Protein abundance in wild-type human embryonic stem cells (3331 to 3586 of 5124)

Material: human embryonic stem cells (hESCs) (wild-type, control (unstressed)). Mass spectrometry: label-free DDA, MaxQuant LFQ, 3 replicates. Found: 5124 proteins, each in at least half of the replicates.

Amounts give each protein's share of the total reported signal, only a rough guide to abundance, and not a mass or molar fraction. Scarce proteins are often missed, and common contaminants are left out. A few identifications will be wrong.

| rank | symbol | protein id | description | abundance (ppm) |
| --- | --- | --- | --- | --- |
| 3331 | LRIF1 | Q5T3J3 | Ligand-dependent nuclear receptor-interacting factor 1 | 21 |
| 3332 | EXOC1 | Q9NV70 | Exocyst complex component 1 | 21 |
| 3333 | ATAD2B | Q9ULI0 | ATPase family AAA domain-containing protein 2B | 21 |
| 3334 | NFRKB | Q6P4R8 | Nuclear factor related to kappa-B-binding protein | 21 |
| 3335 | MIS18A | Q9NYP9 | Protein Mis18-alpha | 21 |
| 3336 | PTPN9 | P43378 | Tyrosine-protein phosphatase non-receptor type 9 | 21 |
| 3337 | VAV2 | P52735 | Guanine nucleotide exchange factor VAV2 | 21 |
| 3338 | SLC12A2 | P55011 | Solute carrier family 12 member 2 | 21 |
| 3339 | DHODH | Q02127 | Dihydroorotate dehydrogenase (quinone), mitochondrial | 21 |
| 3340 | CDK2 | P24941 | Cyclin-dependent kinase 2 | 21 |
| 3341 | ALG5 | Q9Y673 | Dolichyl-phosphate beta-glucosyltransferase | 21 |
| 3342 | ECHDC1 | Q9NTX5 | Ethylmalonyl-CoA decarboxylase | 21 |
| 3343 | MTFR1L | Q9H019 | Mitochondrial fission regulator 1-like | 21 |
| 3344 | PRKCQ | Q04759 | Protein kinase C theta type | 21 |
| 3345 | PMAIP1 | Q13794 | Phorbol-12-myristate-13-acetate-induced protein 1 | 21 |
| 3346 | WASHC2A/WASHC2C | Q641Q2 | WASH complex subunit 2A | 21 |
| 3347 | DCAF1 | Q9Y4B6 | DDB1- and CUL4-associated factor 1 | 21 |
| 3348 | NCOR1 | O75376 | Nuclear receptor corepressor 1 | 21 |
| 3349 | TAF10 | Q12962 | Transcription initiation factor TFIID subunit 10 | 21 |
| 3350 | OSTF1 | Q92882 | Osteoclast-stimulating factor 1 | 21 |
| 3351 | NUDCD2 | Q8WVJ2 | NudC domain-containing protein 2 | 21 |
| 3352 | JAK1 | P23458 | Tyrosine-protein kinase JAK1 | 21 |
| 3353 | AMPD2 | Q01433 | AMP deaminase 2 | 21 |
| 3354 | CHMP1A | Q9HD42 | Charged multivesicular body protein 1a | 21 |
| 3355 | P3H4 | Q92791 | Endoplasmic reticulum protein SC65 | 21 |
| 3356 | WDR26 | Q9H7D7 | WD repeat-containing protein 26 | 20 |
| 3357 | ZNF346 | Q9UL40 | Zinc finger protein 346 | 20 |
| 3358 | TPBG | Q13641 | Trophoblast glycoprotein | 20 |
| 3359 | GTPBP6 | O43824 | Putative GTP-binding protein 6 | 20 |
| 3360 | TP53BP2 | Q13625 | Apoptosis-stimulating of p53 protein 2 | 20 |
| 3361 | KRT7 | P08729 | Keratin, type II cytoskeletal 7 | 20 |
| 3362 | LANCL2 | Q9NS86 | LanC-like protein 2 | 20 |
| 3363 | PPP2R5C | Q13362 | Serine/threonine-protein phosphatase 2A 56 kDa regulatory subunit gamma isoform | 20 |
| 3364 | PPP1R13L | Q8WUF5 | RelA-associated inhibitor | 20 |
| 3365 | SNTB1 | Q13884 | Beta-1-syntrophin | 20 |
| 3366 | CCDC25 | Q86WR0 | Coiled-coil domain-containing protein 25 | 20 |
| 3367 | PRSS8 | Q16651 | Prostasin | 20 |
| 3368 | TMEM109 | Q9BVC6 | Voltage-gated monoatomic cation channel TMEM109 | 20 |
| 3369 | LOXL2 | Q9Y4K0 | Lysyl oxidase homolog 2 | 20 |
| 3370 | QTRT1 | Q9BXR0 | Queuine tRNA-ribosyltransferase catalytic subunit 1 | 20 |
| 3371 | SBNO1 | A3KN83 | Protein strawberry notch homolog 1 | 20 |
| 3372 | GPC1 | P35052 | Glypican-1 | 20 |
| 3373 | RBMX2 | Q9Y388 | RNA-binding motif protein, X-linked 2 | 20 |
| 3374 | STX4 | Q12846 | Syntaxin-4 | 20 |
| 3375 | VKORC1L1 | Q8N0U8 | Vitamin K epoxide reductase complex subunit 1-like protein 1 | 20 |
| 3376 | RPE/RPEL1 | Q96AT9 | Ribulose-phosphate 3-epimerase | 20 |
| 3377 | EMSY | Q7Z589 | BRCA2-interacting transcriptional repressor EMSY | 20 |
| 3378 | RAB3D | O95716 | Ras-related protein Rab-3D | 20 |
| 3379 | FASTKD5 | Q7L8L6 | FAST kinase domain-containing protein 5, mitochondrial | 20 |
| 3380 | RTN4IP1 | Q8WWV3 | NAD(P)H oxidoreductase RTN4IP1, mitochondrial | 20 |
| 3381 | FBXW11/BTRC | Q9UKB1 | F-box/WD repeat-containing protein 11 | 20 |
| 3382 | SBDS | Q9Y3A5 | Ribosome maturation protein SBDS | 20 |
| 3383 | COX7A2L | O14548 | Cytochrome c oxidase subunit 7A2-like, mitochondrial | 20 |
| 3384 | OCRL | Q01968 | Inositol polyphosphate 5-phosphatase OCRL | 20 |
| 3385 | UFC1 | Q9Y3C8 | Ubiquitin-fold modifier-conjugating enzyme 1 | 20 |
| 3386 | ELP3 | Q9H9T3 | Elongator complex protein 3 | 20 |
| 3387 | ABLIM1 | O14639 | Actin-binding LIM protein 1 | 20 |
| 3388 | SEMA4C | Q9C0C4 | Semaphorin-4C | 20 |
| 3389 | GSK3B | P49841 | Glycogen synthase kinase-3 beta | 20 |
| 3390 | ADNP2 | Q6IQ32 | Activity-dependent neuroprotector homeobox protein 2 | 20 |
| 3391 | ARHGAP35 | Q9NRY4 | Rho GTPase-activating protein 35 | 20 |
| 3392 | SHC1 | P29353 | SHC-transforming protein 1 | 20 |
| 3393 | CZIB | Q9NWV4 | CXXC motif containing zinc binding protein | 20 |
| 3394 | LRRN1 | Q6UXK5 | Leucine-rich repeat neuronal protein 1 | 20 |
| 3395 | KLHDC7A | Q5VTJ3 | Kelch domain-containing protein 7A | 20 |
| 3396 | ZDHHC13 | Q8IUH4 | Palmitoyltransferase ZDHHC13 | 20 |
| 3397 | ATXN2 | Q99700 | Ataxin-2 | 20 |
| 3398 | IGSF8 | Q969P0 | Immunoglobulin superfamily member 8 | 20 |
| 3399 | SCLY | Q96I15 | Selenocysteine lyase | 20 |
| 3400 | NUCB2 | P80303 | Nucleobindin-2 | 20 |
| 3401 | MB21D2 | Q8IYB1 | Nucleotidyltransferase MB21D2 | 20 |
| 3402 | CTH | P32929 | Cystathionine gamma-lyase | 20 |
| 3403 | MED15 | Q96RN5 | Mediator of RNA polymerase II transcription subunit 15 | 20 |
| 3404 | TP53RK | Q96S44 | EKC/KEOPS complex subunit TP53RK | 20 |
| 3405 | MCRS1 | Q96EZ8 | Microspherule protein 1 | 20 |
| 3406 | KGD4 | P82909 | Alpha-ketoglutarate dehydrogenase component 4 | 20 |
| 3407 | PPIE | Q9UNP9 | Peptidyl-prolyl cis-trans isomerase E | 20 |
| 3408 | SAAL1 | Q96ER3 | Protein SAAL1 | 20 |
| 3409 | RDH13 | Q8NBN7 | Retinol dehydrogenase 13 | 20 |
| 3410 | KCTD14 | Q9BQ13 | BTB/POZ domain-containing protein KCTD14 | 20 |
| 3411 | VPS18 | Q9P253 | Vacuolar protein sorting-associated protein 18 homolog | 20 |
| 3412 | PLOD2 | O00469 | Procollagen-lysine,2-oxoglutarate 5-dioxygenase 2 | 20 |
| 3413 | TCF7L1 | Q9HCS4 | Transcription factor 7-like 1 | 20 |
| 3414 | CHCHD4 | Q8N4Q1 | Mitochondrial intermembrane space import and assembly protein 40 | 20 |
| 3415 | SMIM20 | Q8N5G0 | Small integral membrane protein 20 | 20 |
| 3416 | LACTB2 | Q53H82 | Endoribonuclease LACTB2 | 20 |
| 3417 | STK4 | Q13043 | Serine/threonine-protein kinase 4 | 20 |
| 3418 | PKN1 | Q16512 | Serine/threonine-protein kinase N1 | 19 |
| 3419 | XYLT2 | Q9H1B5 | Xylosyltransferase 2 | 19 |
| 3420 | ATP6V1D | Q9Y5K8 | V-type proton ATPase subunit D | 19 |
| 3421 | KIF18B | Q86Y91 | Kinesin-like protein KIF18B | 19 |
| 3422 | PTGIS | Q16647 | Prostacyclin synthase | 19 |
| 3423 | LARP7 | Q4G0J3 | La-related protein 7 | 19 |
| 3424 | GRN | P28799 | Progranulin | 19 |
| 3425 | ZNF384 | Q8TF68 | Zinc finger protein 384 | 19 |
| 3426 | NOP10 | Q9NPE3 | H/ACA ribonucleoprotein complex subunit 3 | 19 |
| 3427 | RABGGTA | Q92696 | Geranylgeranyl transferase type-2 subunit alpha | 19 |
| 3428 | BCL9L | Q86UU0 | B-cell CLL/lymphoma 9-like protein | 19 |
| 3429 | THAP11 | Q96EK4 | THAP domain-containing protein 11 | 19 |
| 3430 | ATAD3B | Q5T9A4 | ATPase family AAA domain-containing protein 3B | 19 |
| 3431 | VAMP3 | Q15836 | Vesicle-associated membrane protein 3 | 19 |
| 3432 | FLT1 | P17948 | Vascular endothelial growth factor receptor 1 | 19 |
| 3433 | SH3BP4 | Q9P0V3 | SH3 domain-binding protein 4 | 19 |
| 3434 | TIMP1 | P01033 | Metalloproteinase inhibitor 1 | 19 |
| 3435 | WASL | O00401 | Actin nucleation-promoting factor WASL | 19 |
| 3436 | CDK5 | Q00535 | Cyclin-dependent kinase 5 | 19 |
| 3437 | TATDN1 | Q6P1N9 | Deoxyribonuclease TATDN1 | 19 |
| 3438 | NDUFS7 | O75251 | NADH dehydrogenase [ubiquinone] iron-sulfur protein 7, mitochondrial | 19 |
| 3439 | MRPS21 | P82921 | Small ribosomal subunit protein bS21m | 19 |
| 3440 | NAA16 | Q6N069 | N-alpha-acetyltransferase 16, NatA auxiliary subunit | 19 |
| 3441 | CLPTM1L | Q96KA5 | Lipid scramblase CLPTM1L | 19 |
| 3442 | RSRC1 | Q96IZ7 | Serine/Arginine-related protein 53 | 19 |
| 3443 | TOM1 | O60784 | Target of Myb1 membrane trafficking protein | 19 |
| 3444 | NDC80 | O14777 | Kinetochore protein NDC80 homolog | 19 |
| 3445 | MTARC1 | Q5VT66 | Mitochondrial amidoxime-reducing component 1 | 19 |
| 3446 | TRIP10 | Q15642 | Cdc42-interacting protein 4 | 19 |
| 3447 | FAF1 | Q9UNN5 | FAS-associated factor 1 | 19 |
| 3448 | PDZD11 | Q5EBL8 | PDZ domain-containing protein 11 | 19 |
| 3449 | MAIP1 | Q8WWC4 | m-AAA protease-interacting protein 1, mitochondrial | 19 |
| 3450 | PLCB4 | Q15147 | 1-phosphatidylinositol 4,5-bisphosphate phosphodiesterase beta-4 | 19 |
| 3451 | SERPINB6 | P35237 | Serpin B6 | 19 |
| 3452 | RSRC2 | Q7L4I2 | Arginine/serine-rich coiled-coil protein 2 | 19 |
| 3453 | RTKN | Q9BST9 | Rhotekin | 19 |
| 3454 | AIP | O00170 | AH receptor-interacting protein | 19 |
| 3455 | PPL | O60437 | Periplakin | 19 |
| 3456 | MRPS24 | Q96EL2 | Small ribosomal subunit protein uS3m | 19 |
| 3457 | GMPR2 | Q9P2T1 | GMP reductase 2 | 19 |
| 3458 | NUBP1 | P53384 | Cytosolic Fe-S cluster assembly factor NUBP1 | 19 |
| 3459 | TERF2IP | Q9NYB0 | Telomeric repeat-binding factor 2-interacting protein 1 | 19 |
| 3460 | IQGAP3 | Q86VI3 | Ras GTPase-activating-like protein IQGAP3 | 19 |
| 3461 | SMAP | O00193 | Small acidic protein | 19 |
| 3462 | SPPL2A | Q8TCT8 | Signal peptide peptidase-like 2A | 19 |
| 3463 | TIMM10B | Q9Y5J6 | Mitochondrial import inner membrane translocase subunit Tim10 B | 19 |
| 3464 | ACSS3 | Q9H6R3 | Acyl-CoA synthetase short-chain family member 3, mitochondrial | 19 |
| 3465 | BCAT2 | O15382 | Branched-chain-amino-acid aminotransferase, mitochondrial | 19 |
| 3466 | ARFGAP2 | Q8N6H7 | ADP-ribosylation factor GTPase-activating protein 2 | 19 |
| 3467 | ARMC1 | Q9NVT9 | Armadillo repeat-containing protein 1 | 19 |
| 3468 | IRGQ | Q8WZA9 | Immunity-related GTPase family Q protein | 19 |
| 3469 | RREB1 | Q92766 | Ras-responsive element-binding protein 1 | 19 |
| 3470 | PHF23 | Q9BUL5 | PHD finger protein 23 | 19 |
| 3471 | DAPK3 | O43293 | Death-associated protein kinase 3 | 19 |
| 3472 | DAGLB | Q8NCG7 | Diacylglycerol lipase-beta | 19 |
| 3473 | ASCC2 | Q9H1I8 | Activating signal cointegrator 1 complex subunit 2 | 19 |
| 3474 | FHOD1 | Q9Y613 | FH1/FH2 domain-containing protein 1 | 19 |
| 3475 | PPFIA1 | Q13136 | Liprin-alpha-1 | 19 |
| 3476 | COG5 | Q9UP83 | Conserved oligomeric Golgi complex subunit 5 | 19 |
| 3477 | KDM3A | Q9Y4C1 | Lysine-specific demethylase 3A | 18 |
| 3478 | ITPR3 | Q14573 | Inositol 1,4,5-trisphosphate-gated calcium channel ITPR3 | 18 |
| 3479 | PNPLA4 | P41247 | Patatin-like phospholipase domain-containing protein 4 | 18 |
| 3480 | SLC27A4 | Q6P1M0 | Long-chain fatty acid transport protein 4 | 18 |
| 3481 | CCZ1/CCZ1B | P86791 | Vacuolar fusion protein CCZ1 homolog | 18 |
| 3482 | PLCXD1 | Q9NUJ7 | PI-PLC X domain-containing protein 1 | 18 |
| 3483 | ANKHD1 | Q8IWZ3 | Ankyrin repeat and KH domain-containing protein 1 | 18 |
| 3484 | GAN | Q9H2C0 | Gigaxonin | 18 |
| 3485 | PHRF1 | Q9P1Y6 | PHD and RING finger domain-containing protein 1 | 18 |
| 3486 | MRPS14 | O60783 | Small ribosomal subunit protein uS14m | 18 |
| 3487 | ZFPL1 | O95159 | Zinc finger protein-like 1 | 18 |
| 3488 | PIAS2 | O75928 | E3 SUMO-protein ligase PIAS2 | 18 |
| 3489 | TIMELESS | Q9UNS1 | Protein timeless homolog | 18 |
| 3490 | PTPN14 | Q15678 | Tyrosine-protein phosphatase non-receptor type 14 | 18 |
| 3491 | AUH | Q13825 | Methylglutaconyl-CoA hydratase, mitochondrial | 18 |
| 3492 | GEMIN2 | O14893 | Gem-associated protein 2 | 18 |
| 3493 | POGLUT3 | Q7Z4H8 | Protein O-glucosyltransferase 3 | 18 |
| 3494 | ETV6 | P41212 | Transcription factor ETV6 | 18 |
| 3495 | STX8 | Q9UNK0 | Syntaxin-8 | 18 |
| 3496 | MEPCE | Q7L2J0 | 7SK snRNA methylphosphate capping enzyme | 18 |
| 3497 | FRYL | O94915 | Protein furry homolog-like | 18 |
| 3498 | RASA3 | Q14644 | Ras GTPase-activating protein 3 | 18 |
| 3499 | GNAI1 | P63096 | Guanine nucleotide-binding protein G(i) subunit alpha-1 | 18 |
| 3500 | CMPK1 | P30085 | UMP-CMP kinase | 18 |
| 3501 | CYP20A1 | Q6UW02 | Cytochrome P450 20A1 | 18 |
| 3502 | FDX1 | P10109 | Adrenodoxin, mitochondrial | 18 |
| 3503 | HAUS6 | Q7Z4H7 | HAUS augmin-like complex subunit 6 | 18 |
| 3504 | TBC1D13 | Q9NVG8 | TBC1 domain family member 13 | 18 |
| 3505 | UIMC1 | Q96RL1 | BRCA1-A complex subunit RAP80 | 18 |
| 3506 | TAF2 | Q6P1X5 | Transcription initiation factor TFIID subunit 2 | 18 |
| 3507 | TERF2 | Q15554 | Telomeric repeat-binding factor 2 | 18 |
| 3508 | WBP2 | Q969T9 | WW domain-binding protein 2 | 18 |
| 3509 | IRF3 | Q14653 | Interferon regulatory factor 3 | 18 |
| 3510 | VRK2 | Q86Y07 | Serine/threonine-protein kinase VRK2 | 18 |
| 3511 | METTL13 | Q8N6R0 | eEF1A lysine and N-terminal methyltransferase | 18 |
| 3512 | TRIML2 | Q8N7C3 | Probable E3 ubiquitin-protein ligase TRIML2 | 18 |
| 3513 | SKA1 | Q96BD8 | SKA complex subunit 1 | 18 |
| 3514 | LGALS3BP | Q08380 | Galectin-3-binding protein | 18 |
| 3515 | GGA2 | Q9UJY4 | ADP-ribosylation factor-binding protein GGA2 | 18 |
| 3516 | CFAP20 | Q9Y6A4 | Cilia- and flagella-associated protein 20 | 18 |
| 3517 | BIRC5 | O15392 | Baculoviral IAP repeat-containing protein 5 | 18 |
| 3518 | MTF2 | Q9Y483 | Metal-response element-binding transcription factor 2 | 18 |
| 3519 | SIKE1 | Q9BRV8 | Suppressor of IKBKE 1 | 18 |
| 3520 | ACSS2 | Q9NR19 | Acetyl-coenzyme A synthetase, cytoplasmic | 18 |
| 3521 | TAMM41 | Q96BW9 | Phosphatidate cytidylyltransferase, mitochondrial | 18 |
| 3522 | MED16 | Q9Y2X0 | Mediator of RNA polymerase II transcription subunit 16 | 18 |
| 3523 | USF1 | P22415 | Upstream stimulatory factor 1 | 18 |
| 3524 | IGSF1 | Q8N6C5 | Immunoglobulin superfamily member 1 | 18 |
| 3525 | MRPL20 | Q9BYC9 | Large ribosomal subunit protein bL20m | 18 |
| 3526 | NUDT1 | P36639 | Oxidized purine nucleoside triphosphate hydrolase | 18 |
| 3527 | MRPL27 | Q9P0M9 | Large ribosomal subunit protein bL27m | 18 |
| 3528 | RLF | Q13129 | Zinc finger protein Rlf | 18 |
| 3529 | CALB1 | P05937 | Calbindin | 18 |
| 3530 | FHL2 | Q14192 | Four and a half LIM domains protein 2 | 18 |
| 3531 | RPS29 | P62273 | Small ribosomal subunit protein uS14 | 18 |
| 3532 | ARRB2 | P32121 | Beta-arrestin-2 | 18 |
| 3533 | AURKA | O14965 | Aurora kinase A | 18 |
| 3534 | DR1 | Q01658 | Protein Dr1 | 17 |
| 3535 | TRIP6 | Q15654 | Thyroid receptor-interacting protein 6 | 17 |
| 3536 | TAF5 | Q15542 | Transcription initiation factor TFIID subunit 5 | 17 |
| 3537 | MBD1 | Q9UIS9 | Methyl-CpG-binding domain protein 1 | 17 |
| 3538 | ASPH | Q12797 | Aspartyl/asparaginyl beta-hydroxylase | 17 |
| 3539 | UBE2R2 | Q712K3 | Ubiquitin-conjugating enzyme E2 R2 | 17 |
| 3540 | MPI | P34949 | Mannose-6-phosphate isomerase | 17 |
| 3541 | OSGEP | Q9NPF4 | tRNA N6-adenosine threonylcarbamoyltransferase | 17 |
| 3542 | IBA57 | Q5T440 | Iron-sulfur cluster assembly factor IBA57, mitochondrial | 17 |
| 3543 | BCAR1 | P56945 | Breast cancer anti-estrogen resistance protein 1 | 17 |
| 3544 | POLR3D | P05423 | DNA-directed RNA polymerase III subunit RPC4 | 17 |
| 3545 | RNGTT | O60942 | mRNA-capping enzyme | 17 |
| 3546 | C1orf226 | A1L170 | Uncharacterized protein C1orf226 | 17 |
| 3547 | ABCB6 | Q9NP58 | ATP-binding cassette sub-family B member 6 | 17 |
| 3548 | UQCC1 | Q9NVA1 | Ubiquinol-cytochrome c reductase complex assembly factor 1 | 17 |
| 3549 | TACC2 | O95359 | Transforming acidic coiled-coil-containing protein 2 | 17 |
| 3550 | ALCAM | Q13740 | CD166 antigen | 17 |
| 3551 | ZBTB9 | Q96C00 | Zinc finger and BTB domain-containing protein 9 | 17 |
| 3552 | ALKBH5 | Q6P6C2 | RNA demethylase ALKBH5 | 17 |
| 3553 | CERT1 | Q9Y5P4 | Ceramide transfer protein | 17 |
| 3554 | PPM1F | P49593 | Protein phosphatase 1F | 17 |
| 3555 | MRPL42 | Q9Y6G3 | Large ribosomal subunit protein mL42 | 17 |
| 3556 | LTN1 | O94822 | E3 ubiquitin-protein ligase listerin | 17 |
| 3557 | CENPC | Q03188 | Centromere protein C | 17 |
| 3558 | PTPRS | Q13332 | Receptor-type tyrosine-protein phosphatase S | 17 |
| 3559 | PPT2 | Q9UMR5 | Lysosomal thioesterase PPT2 | 17 |
| 3560 | CHMP1B | Q7LBR1 | Charged multivesicular body protein 1b | 17 |
| 3561 | SAMD4B | Q5PRF9 | Protein Smaug homolog 2 | 17 |
| 3562 | KIF21A | Q7Z4S6 | Kinesin-like protein KIF21A | 17 |
| 3563 | LYRM7 | Q5U5X0 | Complex III assembly factor LYRM7 | 17 |
| 3564 | DNA2 | P51530 | DNA replication ATP-dependent helicase/nuclease DNA2 | 17 |
| 3565 | HAPLN3 | Q96S86 | Hyaluronan and proteoglycan link protein 3 | 17 |
| 3566 | PDCD4 | Q53EL6 | Programmed cell death protein 4 | 17 |
| 3567 | NR2F6 | P10588 | Nuclear receptor subfamily 2 group F member 6 | 17 |
| 3568 | NUFIP1 | Q9UHK0 | FMR1-interacting protein NUFIP1 | 17 |
| 3569 | ZC3H7A | Q8IWR0 | Zinc finger CCCH domain-containing protein 7A | 17 |
| 3570 | RNASEH2C | Q8TDP1 | Ribonuclease H2 subunit C | 17 |
| 3571 | CNNM2 | Q9H8M5 | Metal transporter CNNM2 | 17 |
| 3572 | CD320 | Q9NPF0 | CD320 antigen | 17 |
| 3573 | HERC5 | Q9UII4 | E3 ISG15--protein ligase HERC5 | 17 |
| 3574 | N4BP3 | O15049 | NEDD4-binding protein 3 | 17 |
| 3575 | MTR | Q99707 | Methionine synthase | 17 |
| 3576 | WNK1 | Q9H4A3 | Serine/threonine-protein kinase WNK1 | 17 |
| 3577 | SLU7 | O95391 | Pre-mRNA-splicing factor SLU7 | 17 |
| 3578 | YEATS2 | Q9ULM3 | YEATS domain-containing protein 2 | 17 |
| 3579 | TOLLIP | Q9H0E2 | Toll-interacting protein | 17 |
| 3580 | MRPL2 | Q5T653 | Large ribosomal subunit protein uL2m | 17 |
| 3581 | FYTTD1 | Q96QD9 | UAP56-interacting factor | 17 |
| 3582 | STX5 | Q13190 | Syntaxin-5 | 17 |
| 3583 | EMC4 | Q5J8M3 | ER membrane protein complex subunit 4 | 17 |
| 3584 | TRAPPC11 | Q7Z392 | Trafficking protein particle complex subunit 11 | 17 |
| 3585 | RIMOC1 | A6NDU8 | RAB7A-interacting MON1-CCZ1 complex subunit 1 | 17 |
| 3586 | PARVA | Q9NVD7 | Alpha-parvin | 17 |